**Cholic acid**

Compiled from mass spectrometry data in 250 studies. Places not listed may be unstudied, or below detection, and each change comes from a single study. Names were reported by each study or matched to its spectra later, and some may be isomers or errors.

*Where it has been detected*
feces (Mus musculus) [29 studies]
blood plasma (Homo sapiens) [27 studies]
blood serum (Homo sapiens) [18 studies]
feces (Homo sapiens) [17 studies]
blood plasma (Mus musculus) [17 studies]
blood serum (Mus musculus) [17 studies]
liver (Mus musculus) [15 studies]
urine (Homo sapiens) [7 studies]
cecum (Mus musculus) [7 studies]
cecal contents (Mus musculus) [7 studies]
blood plasma (Rattus norvegicus) [7 studies]
stool (Homo sapiens) [6 studies]
small intestine contents (Mus musculus) [5 studies]
feces (microbial community with Homo sapiens) [5 studies]
feces (Acinonyx jubatus) [3 studies]
small intestine (Mus musculus) [3 studies]
lung (Mus musculus) [3 studies]
ileum (Mus musculus) [3 studies]
heart (Mus musculus) [3 studies]
blood serum (Rattus norvegicus) [3 studies]
liver (Rattus norvegicus) [3 studies]
feces (microbial community with Mus musculus) [3 studies]
skeletal muscle (Bos taurus) [2 studies]
blood serum (Canis lupus familiaris) [2 studies]
blood (Homo sapiens) [2 studies]
blood plasma (Macaca mulatta) [2 studies]
kidney (Mus musculus) [2 studies]
duodenum (Mus musculus) [2 studies]
gallbladder (Mus musculus) [2 studies]
jejunum (Mus musculus) [2 studies]
urine (Rattus norvegicus) [2 studies]
feces (Rattus norvegicus) [2 studies]
heart (Rattus norvegicus) [2 studies]
right ventricle (Rattus norvegicus) [2 studies]
lung (Rattus norvegicus) [2 studies]
blood serum (Bos indicus) [1 study]
beef (Bos taurus) [1 study]
blood serum (Bos taurus) [1 study]
blood plasma (Bos taurus) [1 study]
uterine fluid (Bos taurus) [1 study]
feces (Callithrix jacchus) [1 study]
blood plasma (Canis lupus familiaris) [1 study]
feces (Canis lupus familiaris) [1 study]
blood plasma (Capra hircus) [1 study]
milk (Capra hircus) [1 study]
whole body (Drosophila melanogaster) [1 study]
head (Drosophila melanogaster) [1 study]
feces (Felis catus) [1 study]
cecum (Gallus gallus) [1 study]
cecum (Gallus gallus with Campylobacter jejuni) [1 study]
infant stool (Homo sapiens) [1 study]
stool (Homo sapiens with Rattus norvegicus) [1 study]
colon (Homo sapiens) [1 study]
duodenum (Homo sapiens with microbial community) [1 study]
jejunum (Homo sapiens with microbial community) [1 study]
sputum (Homo sapiens) [1 study]
pancreatic cyst fluid (Homo sapiens) [1 study]
colon mucosa (Homo sapiens) [1 study]
blood serum (Homo sapiens with Plasmodium falciparum) [1 study]
liver (Homo sapiens) [1 study]
jejunum lumen (Homo sapiens) [1 study]
small intestine lumen (Homo sapiens) [1 study]
thyroid (Homo sapiens) [1 study]
cerebrospinal fluid (Homo sapiens) [1 study]
MIA PaCa-2 cells (Homo sapiens) [1 study]
left ventricle (Homo sapiens) [1 study]
right atrium (Homo sapiens) [1 study]
foregut and midgut (Kyphosus cinerascens) [1 study]
foregut and midgut (Kyphosus hawaiiensis) [1 study]
lung (Macaca mulatta) [1 study]
trachea (Macaca mulatta) [1 study]
gut (Mesocricetus auratus) [1 study]
cecal contents (Mesocricetus auratus) [1 study]
white adipose tissue (Mus musculus) [1 study]
mesenteric lymph node (Mus musculus) [1 study]
duodenum content (Mus musculus) [1 study]
small intestinal content (Mus musculus) [1 study]
intestinal contents (Mus musculus) [1 study]
stomach (Mus musculus) [1 study]
esophagus (Mus musculus) [1 study]
bone marrow (Mus musculus) [1 study]
gut contents (Mus musculus) [1 study]
feces (Mus musculus with Bacteroides acidifaciens) [1 study]
feces (Mus musculus with Clostridia) [1 study]
placenta (Mus musculus) [1 study]
cecal contents (Mus musculus with Clostridioides difficile) [1 study]
blood (Mus musculus) [1 study]
kidney cortex (Mus musculus) [1 study]
blood plasma (Mus musculus with Plasmodium chabaudi) [1 study]
cecum (Mus musculus with Escherichia coli) [1 study]
hematopoietic stem and progenitor cells (Mus musculus) [1 study]
intestinal epithelial cells (Mus musculus) [1 study]
large intestine contents (Mus musculus) [1 study]
small intestine contents (Mus musculus with Eggerthella lenta) [1 study]
colon contents (Mus musculus) [1 study]
cerebrospinal fluid (Mus musculus) [1 study]
embryonic liver (Mus musculus) [1 study]
embryonic cerebrospinal fluid (Mus musculus) [1 study]
cecal contents (Mus musculus with Lactiplantibacillus plantarum) [1 study]
colon mucosa (Mus musculus) [1 study]
extraocular muscle (Mus musculus) [1 study]
quadriceps muscle (Mus musculus) [1 study]
stomach contents (Mus musculus) [1 study]
proximal small intestine contents (Mus musculus) [1 study]
mid small intestine contents (Mus musculus) [1 study]
distal small intestine contents (Mus musculus) [1 study]
feces (Mus musculus with Limosilactobacillus reuteri) [1 study]
intestine (Mus musculus) [1 study]
extensor digitorum longus muscle (Mus musculus) [1 study]
soleus muscle (Mus musculus) [1 study]
red blood cells (Mus musculus) [1 study]
colon (Mus musculus) [1 study]
large intestine lumen (Mus sp.) [1 study]
rumen fluid (Ovis aries) [1 study]
blood (Papio) [1 study]
feces (Plagiodontia aedium) [1 study]
amniotic fluid (Rattus norvegicus) [1 study]
cecum (Rattus norvegicus) [1 study]
hippocampus (Rattus norvegicus) [1 study]
gastrocnemius muscle (Rattus norvegicus) [1 study]
brown adipose tissue (Rattus norvegicus) [1 study]
white adipose tissue (Rattus norvegicus) [1 study]
kidney (Rattus norvegicus) [1 study]
cerebral cortex (Rattus norvegicus) [1 study]
gut (microbial community with Mus musculus) [1 study]
small intestine contents (microbial community with Mus musculus) [1 study]
coastal seawater (microbial community) [1 study]
feces (microbial community with Felis margarita) [1 study]
feces (microbial community with Nasua nasua) [1 study]
feces (microbial community with Panthera pardus) [1 study]
feces (microbial community with Panthera tigris) [1 study]
feces (microbial community with Ursus thibetanus) [1 study]
feces (microbial community with Canis lupus familiaris) [1 study]

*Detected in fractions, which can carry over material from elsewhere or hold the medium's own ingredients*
cardiac fibroblasts, culture medium (Homo sapiens) [1 study]
HEC-1-A cells, culture medium (Streptococcus pyogenes with Homo sapiens) [1 study]

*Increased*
blood plasma of C57BL/6 mice | aged vs young | 2.9× (n=5)
EDTA blood plasma of 10-month-old male db/db mice vs EDTA blood plasma of 10-month-old male db/m mice | db/db diabetic vs db/m control, both at daytime (ZT5) | 28× (n=4)
blood plasma of male intestine-specific Fgf15 knockout mice on a high-fat diet | vertical sleeve gastrectomy vs sham surgery, in intestinal Fgf15 knockout mice | 14× (n=5)
blood plasma of male intestine-specific Fgf15 knockout mice on a high-fat diet vs blood plasma of male control mice on a high-fat diet | intestinal Fgf15 knockout vs control, both after vertical sleeve gastrectomy | 7.4× (n=5)
plasma of mice bearing WM47 human melanoma xenografts | long-chain triglyceride ketogenic diet vs control diet | 4.7× (n=7)
plasma of adult rhesus macaques | 30% caloric restriction vs ad libitum diet, SIV infected after 11 months of antiretroviral therapy | 19× (n=6)
plasma of adult male mice | Dp16 vs wild type, males | 22× (n=5)
plasma of male and female mice | Dp16 vs wild type, both on high-fat diet | 8.4× (n=13)
serum of adult people | Crohn disease vs non-IBD controls | 7.2× (n=20)
serum of early-lactation multiparous Simmental dairy cows | day 21 vs day 14, control feed | 5× (n=8)
serum of specific-pathogen-free female BALB/c mice | inulin-supplemented diet vs fiber-free diet | quantified only in Inulin-supplemented (n=4)
serum of female Apc Min/+ mice | 15% frankfurter diet vs chow control | 9.2× (n=9)
serum of female Apc Min/+ mice | nitrite-containing frankfurter vs nitrite-free sausage diet | 5.5× (n=9)
serum of 14-week-old male mice | sulfur amino acid restricted diet vs control diet, in wild type mice | 3.5× (n=6)
cecal contents of C57BL/6J mice | high-fat diet (placebo water) vs chow diet | 13× (n=3)
cecal contents of adult male Swiss Webster mice | conventional microbiota vs germ-free | 240× (n=3)
cecum content of 12-week-old mice | simplified microbiota colonization vs germ-free | 95× (n=8)
cecum content of 12-week-old mice | SPF microbiota colonization vs germ-free | 99× (n=7)
cecum of male Wistar rats | antibiotic cocktail vs no antibiotics, in diet-induced obesity | 7.2× (n=6)
cecum of male Wistar rats | antibiotic cocktail vs no antibiotics, after RYGB | 17× (n=9)
brain cortex of rats | post-stroke depression model vs sham operation | 3.5× (n=6)
feces of germ-free C57BL/6 mice | Bacteroides acidifaciens colonization vs germ-free | quantified only in B. acidifaciens (n=4)
human stool samples | Crohn's disease vs non-IBD controls | 8.4× (n=56)
feces of adult male Swiss Webster mice | conventional microbiota vs germ-free | 110× (n=3)
feces of gnotobiotic Il10-deficient mice colonized with defined bacterial strains | GUT-103 therapy after EER colonization vs EER alone | 2.1× (n=8)
feces of gnotobiotic Il10-deficient mice colonized with defined bacterial strains | GUT-103 prevention before EER colonization vs EER alone | 3.1× (n=7)
feces of infants and young children | age 2 months vs birth | 3.5× (n=40)
feces of infants and young children | age 6 months vs birth | 4.5× (n=40)
feces of adult humans | Crohn disease vs healthy controls | 7.4× (n=16)
feces of female C57BL/6 mice | 2% cholestyramine diet vs control diet, day 14 | 27× (n=6)
feces of female C57BL/6 mice | 2% cholestyramine diet vs control diet, day 21 | 7.3× (n=6)
feces of female C57BL/6 mice | 2% cholestyramine diet vs control diet, day 28 | 32× (n=6)
feces of adult C57BL/6 mice | Altered Schaedler Flora colonization vs germ-free | 6.8× (n=7)
feces of adult C57BL/6 mice | specific-pathogen-free microbiota vs germ-free | 220× (n=6)
liver of adult mice with AAV-mediated hepatocyte Cox10 deletion or floxed controls | Cox10 knockout vs Cox10 floxed control | 60× (n=5)
small intestinal contents of adult female C57BL/6 mice | cholic acid supplemented chow vs standard chow, no antibiotic | 2.5× (n=12)
small intestinal contents of adult female C57BL/6 mice | cholic acid supplemented chow vs standard chow, both with amoxicillin | 2.9× (n=12)

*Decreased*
EDTA blood plasma of 10-month-old male db/db mice | night (ZT17) vs day (ZT5) in db/db mice | 93× (n=3)
blood plasma of healthy adult volunteers | day 9 (after antibiotics and bowel purge) vs baseline, on omnivore diet | 5.6× (n=10)
serum of adult male C57BL/6J mice | ozone vs air exposure, both on normal drinking water | 6.4× (n=8)
serum of adult male C57BL/6J mice | antibiotic cocktail vs normal drinking water, both exposed to air | 25× (n=7)
blood serum of male Wistar rats | antibiotic cocktail vs no antibiotics, in lean rats | 92× (n=5)
blood serum of male Wistar rats | antibiotic cocktail vs no antibiotics, in diet-induced obesity | 14× (n=6)
serum of 6-week-old female CB-17 SCID mice | high-fat diet vs normal diet | 5.9× (n=5)
cecal contents of 129S1/SvImJ mice | metronidazole vs placebo, both on high-fat diet | 3.9× (n=4)
cecal contents of 129S1/SvImJ mice | vancomycin vs placebo, both on high-fat diet | 1200× (n=4)
cecal contents of 129S6/SvEvTac mice | vancomycin vs placebo, both on high-fat diet | 160× (n=4)
cecal contents of C57BL/6J mice | metronidazole vs placebo, both on high-fat diet | 4.3× (n=4)
cecal contents of C57BL/6J mice | vancomycin vs placebo, both on high-fat diet | 4000× (n=4)
cecal content of cefoperazone-treated adult C57BL/6 mice | 30 h after C. difficile challenge vs before challenge | 3.5× (n=7)
cecal contents of specific-pathogen-free female BALB/c mice | fiber-rich diet vs fiber-free diet | 3.9× (n=4)
colon contents of mice | cefoperazone vs vehicle | 2.6× (n=5)
luminal contents of the colon of C57BL/6 mice | amoxicillin vs vehicle | 7.5× (n=5)
luminal contents of the distal small intestine of C57BL/6 mice | amoxicillin vs vehicle | 6.6× (n=6)
duodenum contents of mice | cefoperazone vs vehicle | 2.5× (n=5)
feces of healthy adult humans | centenarians vs young adults (21-55 years) | 12× (n=48)
feces of healthy adult humans | centenarians vs elderly (85-89 years) | 3.3× (n=108)
stool of people with primary Clostridioides difficile infection | week 4 vs week 1 after diagnosis | 9.7× (n=36)
hearts of aged (24-month-old) male C57BL/6J mice | LPS (1 mg/kg, 18 h) vs sham control | 5.1× (n=5)
ileum contents of mice | cefoperazone vs vehicle | 7.2× (n=5)
jejunum contents of mice | cefoperazone vs vehicle | 9× (n=5)
liver of adult mice | intermittent fasting vs ad libitum feeding, in wild-type mice | 29× (n=4)
luminal contents of the mid small intestine of C57BL/6 mice | amoxicillin vs vehicle | 5.4× (n=6)
luminal contents of the proximal small intestine of C57BL/6 mice | amoxicillin vs vehicle | 17× (n=6)
right ventricular free wall of adult male rats | SC144 vs vehicle, both in monocrotaline rats | 3.2× (n=10)
small intestinal contents of adult female C57BL/6 mice | amoxicillin vs untreated, both on standard chow | 25× (n=12)
luminal contents of the stomach of C57BL/6 mice | amoxicillin vs vehicle | 5.6× (n=6)
uterine fluid of Holstein dairy cows | cows that later developed metritis vs cows that did not, at calving | 2× (n=52)